Qdpr Dihydropteridine reductase in Mus musculus [Q8BVI4] (entries 1 to 255 of 510)

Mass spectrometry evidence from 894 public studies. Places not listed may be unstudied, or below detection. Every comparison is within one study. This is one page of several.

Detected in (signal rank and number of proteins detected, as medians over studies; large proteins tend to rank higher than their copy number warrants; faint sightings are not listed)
- midbrain	#63 of 5100 (1 study)
- corpus callosum	#150 of 5100 (2 studies, 61 to 250)
- nucleus pulposus	#140 of 4300 (1 study)
- CGR8 cells	#200 of 6000 (1 study)
- ventral tegmental area	#160 of 3200 (1 study)
- kidney tubules	#220 of 6100 (2 studies, 160 to 280)
- liver	#200 of 4300 (99 studies, middle half 160 to 260)
- spinal cord	#180 of 3300 (6 studies, 110 to 510)
- hypothalamus	#240 of 3900 (9 studies, middle half 180 to 270)
- striatum	#270 of 4700 (11 studies, middle half 190 to 480)
- RIL-175 cells	#180 of 1900 (1 study)
- adipose tissue	#320 of 6500 (1 study)
- peritoneal mast cells	#280 of 4700 (1 study)
- hepatocytes	#260 of 3600 (6 studies, 120 to 650)
- ventral mesencephalon	#170 of 1500 (1 study)
- pancreas	#310 of 4800 (4 studies, 160 to 490)
- medial forebrain bundle	#180 of 1500 (1 study)
- pancreatic beta cells	#240 of 2700 (2 studies, 160 to 320)
- brainstem	#320 of 5000 (2 studies, 130 to 510)
- pluripotent stem cells	#380 of 7000 (1 study)
- cerebellum	#280 of 3500 (12 studies, middle half 230 to 450)
- primary hepatocytes	#340 of 4900 (2 studies, 220 to 470)
- pancreatic islets	#370 of 5500 (7 studies, 200 to 1000)
- frontal cortex	#330 of 4200 (3 studies, 130 to 380)
- kidney	#360 of 4800 (28 studies, middle half 260 to 450)
- muscle-tendon junction	#300 of 3400 (1 study)
- thalamus	#380 of 5200 (2 studies, 180 to 580)
- rectus femoris muscle	#280 of 2700 (1 study)
- caudate putamen	#210 of 1500 (1 study)
- germinal vesicle oocytes	#330 of 3800 (2 studies, 310 to 360)
- spermatocytes	#460 of 7000 (1 study)
- cortex	#320 of 3400 (4 studies, 97 to 400)
- inhibitory forebrain neurons	#350 of 3800 (1 study)
- peripheral nerve	#310 of 2900 (1 study)
- olfactory bulb	#350 of 3600 (3 studies, 140 to 430)
- hippocampus	#380 of 4100 (48 studies, middle half 250 to 540)
- late 2-cell embryo	#430 of 5200 (2 studies, 400 to 470)
- nucleus accumbens	#250 of 1700 (4 studies, 210 to 320)
- small intestine	#440 of 5200 (3 studies, 400 to 660)
- subcutaneous adipose tissue	#490 of 6200 (2 studies, 430 to 540)
- hippocampal CA pyramidal cell layer	#380 of 3800 (1 study)
- visceral adipose tissue	#490 of 6300 (2 studies, 440 to 540)
- brain	#410 of 4400 (46 studies, middle half 290 to 680)
- prefrontal cortex	#470 of 5600 (4 studies, 310 to 620)
- late 1-cell embryo	#480 of 5200 (2 studies, 460 to 500)
- microglia	#500 of 5600 (10 studies, middle half 360 to 670)
- sciatic nerve	#490 of 5500 (6 studies, 350 to 950)
- forebrain excitatory neurons	#460 of 4700 (1 study)
- alveolar macrophages	#430 of 4000 (1 study)
- MII oocytes	#500 of 5200 (3 studies, 420 to 560)
- hippocampal graft (Homo sapiens with Mus musculus)	#620 of 7600 (1 study)
- skeletal muscle	#400 of 3200 (17 studies, middle half 350 to 590)
- gonadal adipose tissue	#580 of 6400 (1 study)
- IMG microglial cells	#640 of 7700 (2 studies, 560 to 710)
- astrocytes	#600 of 6800 (2 studies, 140 to 1100)
- cortical GFP-negative cells	#450 of 3900 (2 studies, 240 to 660)
- left ventricle	#500 of 4600 (7 studies, 140 to 530)
- right ventricle	#510 of 4800 (4 studies, 280 to 600)
- brown adipose tissue	#460 of 3800 (12 studies, middle half 420 to 520)
- brain interstitial fluid	#170 of 510 (1 study)
- left atrium	#550 of 5300 (2 studies, 300 to 800)
- thoracic aorta	#670 of 7900 (1 study)
- kidney cortex	#310 of 1700 (2 studies, 300 to 330)
- splenic red pulp macrophages	#610 of 6400 (1 study)
- epididymal white adipose tissue	#530 of 4800 (5 studies, 310 to 740)
- retina	#420 of 3100 (15 studies, middle half 370 to 630)
- right atrium	#580 of 5500 (2 studies, 280 to 870)
- 2-cell embryo	#340 of 1800 (2 studies, 310 to 360)
- muscle	#460 of 3500 (3 studies, 460 to 500)
- dentate gyrus granule cell layer	#480 of 3700 (1 study)
- 1-cell embryo	#360 of 2000 (2 studies, 350 to 370)
- neural retina	#630 of 6200 (2 studies, 460 to 810)
- large intestine	#700 of 7300 (1 study)
- brain endothelial cells	#500 of 3700 (6 studies, 400 to 800)
- extensor digitorum longus muscle	#480 of 3400 (2 studies, 380 to 590)
- Purkinje cells	#430 of 2600 (1 study)
- 4-cell embryo	#340 of 1700 (4 studies, 260 to 400)
- pancreatic epithelial cells	#610 of 5400 (1 study)
- quadriceps muscle	#460 of 3100 (3 studies, 210 to 470)
- neuroblastoma tumor	#760 of 8200 (2 studies, 440 to 1100)
- full-grown oocytes	#470 of 3200 (2 studies, 460 to 490)
- motor cortex	#380 of 2100 (1 study)
- Hoxb8-derived macrophages	#550 of 4300 (1 study)
- morula	#420 of 2400 (4 studies, 100 to 490)
- 8-cell embryo	#370 of 1900 (4 studies, 260 to 440)
- cerebral cortex	#570 of 4400 (16 studies, middle half 390 to 790)
- kidney (Mus musculus with Mouse kidney parvovirus)	#390 of 2100 (1 study)
- mast cells	#700 of 6600 (1 study)
- Paneth cells	#580 of 4600 (1 study)
- gastrocnemius muscle	#450 of 2700 (7 studies, 280 to 900)
- subcutaneous white adipose tissue	#680 of 6100 (3 studies, 580 to 710)
- Paneth cells (Mus musculus with Salmonella enterica)	#590 of 4600 (1 study)
- hematopoietic stem cells	#620 of 4900 (2 studies, 600 to 630)
- primary neurons	#850 of 9200 (1 study)
- BMA3.1A7 cells	#660 of 5500 (1 study)
- cultured microglia	#750 of 7000 (1 study)
- lung adenocarcinoma cells	#670 of 5500 (1 study)
- mini-oocytes	#710 of 6000 (1 study)
- dorsal root ganglion	#810 of 7900 (3 studies, 660 to 950)
- C2C12 cells	#780 of 7200 (1 study)
- spinal cord macrophages	#850 of 8400 (1 study)
- liver sinusoidal endothelial cells	#750 of 6500 (1 study)
- metaphase II oocytes	#380 of 1600 (1 study)
- suprachiasmatic nucleus	#360 of 1500 (1 study)
- oocytes	#430 of 2000 (8 studies, middle half 360 to 580)
- kidney glomerulus	#890 of 8800 (1 study)
- blood progenitor cells	#870 of 8300 (1 study)
- testis	#720 of 5500 (8 studies, middle half 520 to 1000)
- dentate gyrus	#600 of 3800 (2 studies, 560 to 640)
- cone photoreceptors	#330 of 1100 (1 study)
- lens fiber cells	#470 of 2300 (1 study)
- peritoneal macrophages	#820 of 6800 (1 study)
- soleus muscle	#590 of 3500 (8 studies, middle half 500 to 690)
- stomach	#870 of 7700 (3 studies, 620 to 1200)
- glomerulus	#650 of 4200 (5 studies, 410 to 1300)
- cardiomyocytes	#630 of 3900 (2 studies, 540 to 710)
- heart	#590 of 3400 (37 studies, middle half 500 to 790)
- jejunum	#770 of 5400 (3 studies, 700 to 2600)
- bEnd.3 cells	#760 of 5300 (2 studies, 560 to 970)
- cortico-hippocampal neurons	#650 of 3800 (1 study)
- ileum	#660 of 3800 (2 studies, 210 to 1100)
- preMegE bone marrow progenitors	#700 of 4200 (1 study)
- gonadal white adipocytes	#940 of 7600 (1 study)
- bone marrow-derived macrophages (Mus musculus with Mycobacterium avium)	#500 of 2100 (1 study)
- spinal cord neural stem cells	#800 of 5400 (1 study)
- thymus	#960 of 7800 (3 studies, 920 to 1400)
- intestinal epithelial cells	#930 of 7300 (1 study)
- gastruloids	#790 of 5000 (1 study)
- intestine	#870 of 6000 (4 studies, 510 to 1000)
- leukemia stem cells	#880 of 6100 (2 studies, 760 to 1000)
- cortical cultures (Mus musculus with Human alphaherpesvirus 1)	#730 of 4100 (1 study)
- heart infarct border zone	#610 of 2900 (1 study)
- bone marrow-derived macrophages	#750 of 4300 (12 studies, middle half 560 to 900)
- cortical cultures	#750 of 4200 (1 study)
- round spermatids	#900 of 6100 (2 studies, 700 to 1100)
- colonic mucus	#450 of 1500 (1 study)
- heart left ventricle	#590 of 2500 (8 studies, middle half 530 to 1200)
- intestinal organoids	#790 of 4600 (3 studies, 610 to 1400)
- tibialis anterior muscle	#520 of 1900 (4 studies, 430 to 960)
- proximal colon	#910 of 5900 (1 study)
- ML-1 cells	#990 of 7000 (1 study)
- marginal zone B cells	#850 of 4900 (1 study)
- splenic marginal zone B cells	#860 of 4900 (1 study)
- cortical neurons	#860 of 4900 (9 studies, middle half 680 to 1200)
- BV-2 cells	#960 of 6000 (5 studies, 690 to 2500)
- B16-F10 cells	#1100 of 7400 (1 study)
- naive CD8+ T cells	#850 of 4700 (2 studies, 460 to 1200)
- cerebrospinal fluid	#540 of 1900 (4 studies, 460 to 850)
- preCFU-E bone marrow progenitors	#820 of 4400 (1 study)
- distal colon	#960 of 6000 (1 study)
- paw skin	#1000 of 6900 (2 studies, 970 to 1100)
- CD4+ T cells	#980 of 6100 (9 studies, middle half 900 to 1000)
- embryo	#930 of 5400 (2 studies, 590 to 1300)
- immortalized bone marrow-derived macrophages	#840 of 4400 (5 studies, 560 to 1400)
- activated B cells	#1100 of 7800 (2 studies)
- embryonic stem cells	#910 of 4900 (26 studies, middle half 680 to 1400)
- neural progenitor cells	#630 of 2400 (3 studies, 620 to 1500)
- medial prefrontal cortex	#640 of 2400 (1 study)
- tenocytes	#1000 of 6200 (1 study)
- prostate	#730 of 3100 (2 studies, 690 to 760)
- reprogrammed hepatocytes	#810 of 3800 (1 study)
- osteoclasts	#770 of 3400 (1 study)
- lung	#990 of 5700 (19 studies, middle half 790 to 1100)
- abscess interface (Mus musculus with Staphylococcus aureus)	#620 of 2200 (1 study)
- pelvis	#1000 of 6100 (1 study)
- blood plasma (Mus musculus with Candida albicans)	#280 of 450 (1 study)
- triceps brachii muscle	#590 of 2000 (1 study)
- pancreatic cancer organoids	#950 of 5100 (1 study)
- macrophages	#990 of 5500 (2 studies, 580 to 1400)
- bone marrow-derived dendritic cells (Mus musculus with Murine coronavirus)	#680 of 2600 (1 study)
- spleen T cells	#780 of 3300 (1 study)
- γδT17 cells	#1100 of 6100 (1 study)
- diaphragm	#1100 of 6100 (1 study)
- MIN6 cells	#1000 of 5600 (2 studies, 860 to 1200)
- immortalized macrophages	#820 of 3400 (2 studies, 680 to 960)
- urine	#500 of 1300 (2 studies, 390 to 620)
- Hoxb8 progenitor cells	#980 of 4800 (1 study)
- spleen	#1200 of 6600 (11 studies, middle half 940 to 1300)
- cecum	#930 of 4200 (1 study)
- posterior presomitic mesoderm	#1200 of 7400 (1 study)
- pancreatic cancer cells	#1200 of 7100 (1 study)
- ovary	#1200 of 6900 (2 studies, 1000 to 1400)
- circle of Willis	#920 of 4000 (1 study)
- blood plasma	#550 of 1400 (3 studies, 500 to 780)
- submandibular gland	#910 of 3900 (1 study)
- flexor digitorum brevis muscle	#600 of 1700 (1 study)
- liver endothelial cells	#940 of 4100 (1 study)
- glomeruli	#1500 of 9700 (1 study)
- embryo head	#1300 of 7400 (1 study)
- forebrain	#1000 of 4700 (2 studies, 300 to 1700)
- anterior presomitic mesoderm	#1300 of 7500 (1 study)
- somites	#1300 of 7500 (1 study)
- seminal vesicle	#360 of 560 (1 study)
- cytotoxic T cells	#1200 of 6600 (5 studies, 1100 to 1300)
- aorta	#810 of 2800 (6 studies, 440 to 940)
- T cells	#1100 of 5100 (4 studies, 980 to 1800)
- tendon	#840 of 3000 (2 studies, 430 to 1300)
- hippocampal neurons	#1300 of 7300 (2 studies, 400 to 2300)
- femur	#950 of 3700 (2 studies, 770 to 1100)
- preosteoclasts	#1200 of 5600 (1 study)
- gonadal white adipose tissue	#510 of 1000 (1 study)
- cortical neurons (Mus musculus with West Nile virus)	#1100 of 4800 (1 study)
- lung tumor	#1100 of 5000 (2 studies, 840 to 1400)
- bone marrow-derived dendritic cells	#860 of 2900 (2 studies)
- pre-B cells	#880 of 3000 (2 studies, 740 to 1000)
- tear fluid	#530 of 1100 (1 study)
- blastocyst	#1100 of 4300 (4 studies, 930 to 1400)
- mammary tumor cells	#850 of 2800 (2 studies, 830 to 870)
- CD8+ T cells	#1300 of 6500 (15 studies, middle half 950 to 1600)
- head	#1200 of 5800 (1 study)
- N9 microglia	#1300 of 6300 (1 study)
- B cells	#1300 of 6000 (3 studies, 1100 to 2600)
- cortical thymic epithelial cells	#880 of 2900 (1 study)
- spermatogonia	#1300 of 5900 (2 studies, 830 to 1700)
- retinal progenitor cells	#1100 of 4700 (1 study)
- small intestine epithelium	#1100 of 4200 (2 studies, 800 to 1400)
- oocytes and preimplantation embryos	#850 of 2600 (1 study)
- primary myoblasts	#1300 of 6000 (1 study)
- lymph node T cells	#1400 of 7000 (1 study)
- calvarial osteoblasts	#1200 of 4800 (1 study)
- hematopoietic progenitor cells	#1400 of 6600 (1 study)
- GT1-7 cells	#1000 of 3700 (1 study)
- spleen B cells	#1300 of 5900 (2 studies, 1200 to 1400)
- small cell lung cancer cells	#1300 of 5700 (1 study)
- cortical astrocytes	#1400 of 6500 (1 study)
- peritoneal exudate cells	#1200 of 4700 (1 study)
- Hoxb8-FL cells	#880 of 2600 (1 study)
- embryonic cerebral cortex	#1400 of 6200 (2 studies, 1300 to 1500)
- cancer-associated fibroblasts	#1300 of 5500 (1 study)
- T-cell blasts	#1100 of 4100 (1 study)
- saliva	#920 of 2700 (1 study)
- RAW264.7 cells	#1300 of 5100 (4 studies, 950 to 1600)
- sublingual gland	#1100 of 3900 (1 study)
- natural killer cells	#1200 of 4600 (1 study)
- LSK hematopoietic stem and progenitor cells	#700 of 1500 (1 study)
- cardiac outflow tract	#1400 of 6200 (1 study)
- hippocampal slice culture	#760 of 1800 (1 study)
- calvaria	#1200 of 4600 (1 study)
- forearm bone	#1500 of 6400 (1 study)
- colon	#1100 of 3400 (11 studies, middle half 890 to 1200)
- neural stem cells	#1100 of 3600 (4 studies, 950 to 1300)
- trachea	#660 of 1300 (1 study)
- Neuro-2a cells	#1300 of 5200 (4 studies, 640 to 1600)
- lacrimal gland	#710 of 1500 (1 study)
- alveolar type 2 cells	#1100 of 3700 (1 study)
- mixed forebrain culture	#1100 of 3300 (1 study)
- intestinal crypts	#1200 of 4100 (1 study)
- NCU10K cells	#1100 of 3600 (1 study)
- LM3 cells	#1400 of 5800 (1 study)
- lens	#1100 of 3100 (2 studies, 890 to 1200)
- bone marrow pro/pre-B cells	#1200 of 4200 (1 study)
- kidney abscess (Mus musculus with Staphylococcus aureus)	#880 of 2100 (1 study)
- sperm	#1300 of 4200 (3 studies, 1100 to 1400)
- bone marrow inflammatory monocytes	#1600 of 6700 (1 study)
- middle cerebral artery	#640 of 1100 (1 study)